NHEJ1, Non-homologous end-joining factor 1 in Homo sapiens

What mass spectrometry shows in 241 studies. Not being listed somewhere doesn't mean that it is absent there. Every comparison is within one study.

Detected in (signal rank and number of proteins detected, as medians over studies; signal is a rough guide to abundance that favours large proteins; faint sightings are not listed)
  telencephalic organoids  rank 1600 of 5900 (1 study)
  hepatic progenitor cells  rank 1300 of 3400 (1 study)
  OECM-1 cells  rank 2000 of 6700 (1 study)
  adrenal medulla  rank 1200 of 2400 (1 study)
  neurons  rank 2000 of 5800 (1 study)
  double-positive cells  rank 2100 of 5800 (1 study)
  memory T cells  rank 2100 of 5500 (1 study)
  SK-BR-3 cells  rank 1600 of 3200 (1 study)
  A549-ACE2 cells (Homo sapiens with Severe acute respiratory syndrome-related coronavirus)  rank 2200 of 5700 (1 study)
  naive T cells  rank 2200 of 5400 (1 study)
  A549-ACE2 cells  rank 2400 of 5700 (1 study)
  pluripotent stem cell-derived neurons  rank 2000 of 4100 (1 study)
  NT2-D1 cells  rank 2200 of 4800 (1 study)
  neural progenitor cells  rank 2800 of 7300 (3 studies, 1900 to 4100)
  OV81.2 cells  rank 2800 of 7200 (1 study)
  mobilized peripheral blood CD34+ cells  rank 3100 of 8300 (1 study)
  Calu-3 cells (Homo sapiens with Severe acute respiratory syndrome coronavirus 2)  rank 2200 of 4000 (1 study)
  jejunal enteroids  rank 2800 of 6700 (1 study)
  peripheral blood mononuclear cells  rank 2800 of 6300 (3 studies, 2300 to 2900)
  HMEC-1 cells  rank 2100 of 3300 (1 study)
  Caco-2 cells  rank 2500 of 4900 (4 studies, 2100 to 4100)
  iPSC-derived cardiomyocytes  rank 3400 of 8600 (2 studies, 1600 to 5200)
  A549 cells (Homo sapiens with Severe acute respiratory syndrome coronavirus 2)  rank 2200 of 3600 (1 study)
  NCI-H929 cells  rank 3500 of 8500 (1 study)
  1321N1 cells  rank 3900 of 11000 (1 study)
  MM.1S cells  rank 3100 of 6800 (5 studies, 1500 to 3600)
  2-cell embryo  rank 3000 of 6100 (1 study)
  prostate tumor orthograft (Homo sapiens with Mus musculus)  rank 2100 of 3100 (1 study)
  iPSC-derived neurons  rank 3200 of 6900 (5 studies, 1900 to 4100)
  leukemic stem/progenitor cells  rank 3500 of 7800 (1 study)
  JeKo-1 cells  rank 3000 of 5500 (1 study)
  Panc-1 cells  rank 3600 of 7800 (3 studies, 3600 to 3900)
  chronic lymphocytic leukemia cells  rank 2500 of 3600 (2 studies, 2000 to 2900)
  HEL cells  rank 3000 of 5500 (1 study)
  medulloblastoma  rank 3500 of 7200 (1 study)
  SW620 cells  rank 3500 of 7200 (2 studies, 3100 to 3900)
  LS180 cells  rank 4300 of 11000 (1 study)
  Merkel cell carcinoma xenograft tumor (Homo sapiens with Mus musculus)  rank 4300 of 11000 (1 study)
  BE(2)-C cells  rank 3600 of 7400 (1 study)
  SK-N-BE(2)-C cells  rank 2900 of 4700 (1 study)
  A549 cells (Homo sapiens with Human adenovirus C serotype 5)  rank 3100 of 5600 (1 study)
  U937 cells  rank 2800 of 4400 (1 study)
  lymphoma cell lines  rank 4000 of 9100 (1 study)
  mesenchymal stem cells  rank 3400 of 6300 (1 study)
  HEK293T cells  rank 3600 of 7000 (21 studies, middle half 3200 to 3900)
  RCC4 cells  rank 3400 of 6300 (1 study)
  pluripotent stem cells  rank 3200 of 5600 (1 study)
  neural stem cells  rank 4000 of 8400 (2 studies, 3900 to 4000)
  frontal cortex  rank 3200 of 5500 (2 studies, 2500 to 3900)
  OPM-2 cells  rank 3900 of 8100 (1 study)
  HMy2.C1R cells  rank 3800 of 7700 (1 study)
  A549-ACE2 cells (Homo sapiens with Severe acute respiratory syndrome coronavirus 2)  rank 3400 of 6000 (2 studies, 2400 to 4400)
  jejunal mucosa  rank 3500 of 6400 (1 study)
  pancreatic stellate cells  rank 2900 of 4200 (1 study)
  143B cells  rank 3000 of 4500 (1 study)
  induced pluripotent stem cells  rank 3900 of 8000 (7 studies, 3400 to 5600)
  SK-MEL-28 cells  rank 4600 of 11000 (1 study)
  HCCLM3 cells  rank 3400 of 5800 (1 study)
  MDA-MB-468 cells  rank 4600 of 11000 (1 study)
  HEL92.1.7 cells  rank 3400 of 5800 (1 study)
  Caco-2 cells (Homo sapiens with Severe acute respiratory syndrome coronavirus 2)  rank 3000 of 4500 (1 study)
  jejunal enterocytes  rank 3500 of 6200 (1 study)
  NCI-H2030 cells  rank 3700 of 6500 (2 studies, 2700 to 4700)
  BT40 cells  rank 3100 of 4600 (1 study)
  induced neurons  rank 4000 of 7600 (3 studies, 3000 to 5800)
  HepG2 cells  rank 4100 of 8000 (10 studies, middle half 3500 to 4500)
  cultured cancer cells  rank 4200 of 8300 (1 study)
  hESC-derived organoids  rank 3900 of 7200 (1 study)
  embryonic stem cells  rank 4400 of 9000 (3 studies, 3400 to 4400)
  MEG-01 cells  rank 4000 of 7300 (2 studies, 3600 to 4400)
  CD4+CCR6- T cells  rank 3300 of 5000 (1 study)
  NALM-6 cells  rank 4200 of 8100 (1 study)
  RKO cells  rank 4000 of 7300 (2 studies, 3400 to 4600)
  pancreas  rank 3700 of 6200 (1 study)
  colorectal tumor  rank 4700 of 10000 (1 study)
  LP-1 cells  rank 4300 of 8100 (1 study)
  AMO-1 cells  rank 3500 of 5300 (1 study)
  HEK293T cells (Homo sapiens with Severe acute respiratory syndrome coronavirus 2)  rank 3500 of 5200 (1 study)
  trophectoderm-like cells  rank 4500 of 8600 (1 study)
  patient-derived tumoroids  rank 3900 of 6600 (1 study)
  iPSC-derived midbrain dopaminergic neurons  rank 4000 of 6800 (2 studies, 3600 to 4300)
  SH-SY5Y cells  rank 4400 of 8400 (7 studies, 3600 to 6300)
  testis  rank 3700 of 5700 (1 study)
  COR-L24 cells  rank 4500 of 8500 (1 study)
  iPSC-derived neuronal cells  rank 4300 of 7600 (1 study)
  neutrophils  rank 3500 of 5000 (1 study)
  HAP1 cells  rank 4100 of 7100 (5 studies, 3200 to 4800)
  HCT116 cells  rank 4100 of 7000 (6 studies, 1900 to 5200)
  A2780 cells  rank 4200 of 7300 (1 study)
  U2OS cells  rank 4300 of 7600 (5 studies, 3800 to 5200)
  DLD-1 cells  rank 4300 of 7800 (2 studies, 4300 to 4400)
  Ewing sarcoma xenograft tumors (Homo sapiens with Mus musculus)  rank 3700 of 5600 (1 study)
  Jurkat cells  rank 4200 of 7300 (6 studies, 2600 to 5900)
  cancer-associated fibroblasts  rank 3900 of 6400 (1 study)
  K562 cells  rank 4300 of 7700 (3 studies, 4000 to 4800)
  OVCAR-8 cells  rank 3900 of 6000 (1 study)
  K029A cells  rank 3900 of 6300 (1 study)
  SK-MEL-2 cells  rank 4500 of 8000 (1 study)
  KYSE-270 cells  rank 4500 of 8300 (1 study)
  A549 cells (Homo sapiens with Influenza B virus)  rank 3600 of 5300 (1 study)
  foreskin fibroblasts  rank 4700 of 9000 (1 study)
  A549 cells  rank 4200 of 7200 (7 studies, 4000 to 6600)
  MCF7 cells  rank 4300 of 7300 (2 studies, 3900 to 4700)
  MEL202 R625G-DEG cells  rank 4500 of 7900 (1 study)
  cancer cell lines  rank 4200 of 6900 (2 studies, 3600 to 4900)
  SW1990 cells  rank 4300 of 7000 (1 study)
  UT-7 cells  rank 3900 of 5900 (1 study)
  U-87 MG cells  rank 4600 of 7900 (2 studies, 4300 to 4800)
  NCI-H1568 cells  rank 4300 of 7200 (1 study)
  SW480 cells  rank 4700 of 8500 (2 studies, 3400 to 6100)
  SaOS-2 cells  rank 4300 of 7000 (1 study)
  EBC-1 cells  rank 4400 of 7100 (1 study)
  A673 cells  rank 4200 of 6300 (1 study)
  Huh7 cells  rank 5500 of 11000 (1 study)
  white matter  rank 4400 of 6900 (1 study)
  cerebral organoids  rank 4500 of 7300 (2 studies, 3900 to 5100)
  MV4-11 cells  rank 4300 of 6600 (2 studies, 2600 to 5900)
  RS4;11 cells  rank 4000 of 5800 (1 study)
  SKOV3-IP1 cells  rank 4200 of 6300 (1 study)
  D283 Med cells  rank 5200 of 9600 (1 study)
  A549 cells (Homo sapiens with Influenza A virus)  rank 4900 of 8600 (3 studies, 3800 to 6200)
  HEK293 cells  rank 4800 of 7900 (14 studies, middle half 4300 to 5200)
  MDA-MB-231 cells  rank 5200 of 9300 (5 studies, 2700 to 6400)
  cultured adipocytes  rank 4200 of 6000 (1 study)
  AsPC-1 cells  rank 4400 of 6700 (1 study)
  PC-3 cells  rank 4700 of 7500 (2 studies)
  JJN-3 cells  rank 5000 of 8400 (1 study)
  MOLT-4 cells  rank 4300 of 6100 (1 study)
  NCI-H1975 cells  rank 4900 of 7900 (1 study)
  LM2 cells  rank 4700 of 7400 (1 study)
  HUVEC  rank 4400 of 6500 (1 study)
  lung  rank 5400 of 9800 (2 studies, 5100 to 5800)
  colorectal cancer organoids  rank 4400 of 6400 (1 study)
  MIA PaCa-2 cells  rank 4600 of 7000 (3 studies, 3900 to 5500)
  intestinal organoid monolayers  rank 4400 of 6300 (1 study)
  OV231 cells  rank 4700 of 7200 (1 study)
  A375 cells  rank 5200 of 8600 (2 studies, 4900 to 5400)
  MelJuSo cells  rank 4600 of 6700 (1 study)
  HaCaT cells  rank 5200 of 8400 (1 study)
  SUM159PT cells  rank 4800 of 7200 (1 study)
  retinal pigment epithelium  rank 4800 of 7100 (1 study)
  GAMG cells  rank 4900 of 7400 (1 study)
  liver sinusoidal endothelial cells  rank 4800 of 6800 (1 study)
  OCI-Ly1 cells  rank 5100 of 7900 (1 study)
  colon organoids  rank 5000 of 7400 (1 study)
  LS1034 cells  rank 5200 of 7900 (1 study)
  BLM cells  rank 5200 of 7700 (1 study)
  SW1463 cells  rank 5500 of 8600 (1 study)
  ovarian tumor  rank 5200 of 7700 (2 studies, 4200 to 6100)
  1BR3-hTERT cells  rank 5100 of 7400 (1 study)
  TT cells  rank 5300 of 8100 (1 study)
  22Rv1 cells  rank 5100 of 7300 (1 study)
  embryoid bodies  rank 5800 of 9500 (1 study)
  PSN1 cells  rank 5600 of 8900 (1 study)
  HMC3 cells  rank 5600 of 8200 (1 study)
  HEK293 Flp-In cells  rank 5800 of 8400 (1 study)
  HT-29 cells  rank 6200 of 9400 (2 studies, 6000 to 6400)
  T-REx-293 cells  rank 6200 of 8900 (1 study)

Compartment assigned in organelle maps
  nucleus  U2OS cells, HEK293 cells, CFBE41o- cells
  cytosol (UniProt gives nucleus and chromosome)  NCI-H2009 cells, SGBS preadipocytes

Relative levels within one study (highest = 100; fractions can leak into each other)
  HCC1569 cells 100, HCC70 cells 77, LCC2 cells 73, HCC1954 cells 67, down to HCC1937 cells 53
  MDA-MB-157 cells 100, HCC38 cells 69, CAL-51 cells 61, HCC1143 cells 59, down to HCC1419 cells 42
  HEK293T cells 100, Jurkat cells 80, SK-N-AS cells 57, CAL-33 cells 50
  HuH-1 cells 100, HepG2 cells 77, HLF cells 61, HuH-6 cells 42, down to Hep3B cells 7
  HuH-1 cells 100, HepG2 cells 77, HLF cells 61, Huh-6 cells 41, down to Hep3B cells 7
  fractions of neural stem cells: nucleus 100, whole 29, cytosol 27
  K562 cells 100, MOLM-16 cells 71, NOMO-1 cells 35

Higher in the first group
  RTCB knockout vs non-targeting control, both pre-treated with interferon alpha — human A549 lung adenocarcinoma cells pre-treated with interferon alpha — 1.5x (n=4)
  TGS1 knockdown vs control shRNA — human acute myeloid leukaemia cells — 1.9x (n=3)
  WEHI-092 (10 µM, 6 h) vs DMSO — human DLD-1 colorectal cancer cells — 1.7x (n=5)
  WEHI-092 (6 h) vs DMSO — human DLD-1 colorectal adenocarcinoma cells — 1.7x (n=5)
  5 µM FRB44 vs untreated — patient-derived GNS166 glioma stem cells cultured as adherent neural stem cell cultures — 1.9x (n=4)
  5 µM FRB56 vs untreated — patient-derived GNS166 glioma stem cells cultured as adherent neural stem cell cultures — 1.6x (n=4)
  ATP5PD knockout vs wild type — human HEK293T cells — 1.5x (n=3)
  Torin2 (24 h) vs DMSO — human HMC3 microglial cells — 2.6x (n=3)
  day 8 vs day 0 of neuronal differentiation — H9 human embryonic stem cells differentiating into induced neurons by NGN2 induction — 1.8x (n=2)
  day 10 vs day 0 of neuronal differentiation — H9 human embryonic stem cells differentiating into induced neurons by NGN2 induction — 2.1x (n=2)
  day 12 vs day 0 of neuronal differentiation — H9 human embryonic stem cells differentiating into induced neurons by NGN2 induction — 1.7x (n=2)
  day 7 of neuronal induction vs undifferentiated iPSCs — human iPSC-derived cells carrying doxycycline-inducible NGN2, cultured feeder-free — 2.4x (n=3)
  iPSC 201B7 vs parental dermal fibroblasts — human induced pluripotent stem cells 201B7 vs human dermal fibroblasts HDF1388 in culture — 2.6x (n=3)
  day 10 of neuronal differentiation vs undifferentiated iPSCs — human KOLF2.1J iPSCs differentiated into neurons in culture — 2.5x (n=5)
  day 14 of neuronal differentiation vs undifferentiated iPSCs — human KOLF2.1J iPSCs differentiated into neurons in culture — 2.1x (n=5)
  wheldone (1 µM, 24 h) vs DMSO — human OV231 ovarian cancer cells — 1.6x (n=3)
  5 uM brequinar (7 days) vs DMSO — human PaTu-8902 pancreatic cancer cells — 1.9x (n=3)

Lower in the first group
  22Rv1 prostate cancer cells vs benign RWPE-1 cells, both in MEM — human 22Rv1 prostate cancer cells vs human RWPE-1 benign prostate epithelial cells — 4.3x (n=3)
  3D culture vs 2D adherent culture, control shGFP cells — human A673 Ewing sarcoma cells — 1.4x (n=3)
  EBV infection (2 days) vs uninfected — primary B cells isolated from human peripheral blood and cultured — 1.5x (n=3)
  EBV infection (4 days) vs uninfected — primary B cells isolated from human peripheral blood and cultured — 1.9x (n=3)
  EBV infection (7 days) vs uninfected — primary B cells isolated from human peripheral blood and cultured — 2.4x (n=3)
  EBV infection (14 days) vs uninfected — primary B cells isolated from human peripheral blood and cultured — 2.4x (n=3)
  EBV infection (28 days) vs uninfected — primary B cells isolated from human peripheral blood and cultured — 2.7x (n=3)
  96 h after BCR stimulation vs before stimulation — primary chronic lymphocytic leukemia B cells from peripheral blood of patients, cultured ex vivo — 2.8x (n=6)
  DMAC1 knockout vs wild type — human HEK293T cells — 1.6x (n=3)
  NDUFB10 knockout vs wild type — human HEK293T cells — 1.5x (n=3)
  ATG12 knockout vs wild type — day-12 induced neurons derived from human H9 embryonic stem cells — 1.3x (n=3)
  day 17 of differentiation vs day 0 — human induced pluripotent stem cells differentiated into keratinocytes in culture — 2x (n=5)
  day 7 of differentiation vs day 0 iPSCs — human Ff-I01 iPSCs differentiated into hepatocyte-like cells in 2D culture — 1.7x (n=3)
  day 9 of differentiation vs day 0 iPSCs — human Ff-I01 iPSCs differentiated into hepatocyte-like cells in 2D culture — 2x (n=3)
  day 11 of differentiation vs day 0 iPSCs — human Ff-I01 iPSCs differentiated into hepatocyte-like cells in 2D culture — 2.2x (n=3)
  day 13 of differentiation vs day 0 iPSCs — human Ff-I01 iPSCs differentiated into hepatocyte-like cells in 2D culture — 3.2x (n=3); this study has 2 more such comparisons
  MALAT1 knockdown vs negative control — human LM3 hepatocellular carcinoma cells — 2.2x (n=3)
  LNCaP prostate cancer cells vs benign RWPE-1 cells, both in MEM — human LNCaP prostate cancer cells vs human RWPE-1 benign prostate epithelial cells — 5.1x (n=3)
  long-term estrogen-deprived (LTED) vs parental, both serum-starved and unstimulated — human MCF7 breast cancer cells — 1.8x (n=3)
  long-term estrogen-deprived (LTED) cells in their own estrogen-free medium vs parental cells in normal medium — human MCF7 breast cancer cells — 1.6x (n=3)
  long-term estrogen deprivation vs parental regular medium — human MCF7 breast cancer cells — 1.9x (n=3)
  WEHI-092 (10 µM, 24 h) vs DMSO — human MDA-MB-231 breast cancer cells — 1.5x (n=4)
  100 nM crenolanib vs DMSO control — human MOLM-14 acute myeloid leukemia cells — 1.3x (n=3)
  PROTAC 5a1 plus PROTAC 43 (100 nM each, 5 h) vs DMSO — human MV4-11 leukemia cells — 1.6x (n=4)
  PC3 prostate cancer cells vs benign RWPE-1 cells, both in MEM — human PC3 prostate cancer cells vs human RWPE-1 benign prostate epithelial cells — 4.1x (n=3)
  day 18 vs day 0 of neuronal induction, 2D culture — human ReNcell neural stem cells differentiated into neurons — 1.5x (n=2)
  day 18 vs day 0 of neuronal induction, 3D culture — human ReNcell neural stem cells differentiated into neurons — 1.8x (n=2)
  10 µM TBBPA vs DMSO (8 days) — in vitro differentiated human SGBS adipocytes — 1.6x (n=4)
  2% DMSO vs N2B27 medium without DMSO — human naive pluripotent stem cells differentiated in 2D culture toward trophectoderm — 1.7x
  temozolomide for 6 days vs untreated — human U251 glioblastoma cells under continuous temozolomide treatment — 1.6x (n=5)
  temozolomide for 10 days vs untreated — human U251 glioblastoma cells under continuous temozolomide treatment — 1.5x (n=5)

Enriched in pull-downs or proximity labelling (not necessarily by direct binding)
  GlcNAz labeling vs no GlcNAz — GlcNAz click-chemistry pull-downs from human HEK293T cells — 5.8x (n=3)
  chromatosome (unmodified H1.2) pull-down vs empty beads — streptavidin-bead pull-downs from human HEK293T cell lysate — 8.2x (n=3)

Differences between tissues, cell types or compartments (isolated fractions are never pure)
  HepG2 cells vs PH5CH hepatocytes — Homo sapiens — 3.5x higher (n=3)
  nucleus vs whole cell input — human neural stem cells — 3x higher (n=4)
  nucleus vs cytosol — human neural stem cells — 3.3x higher (n=4)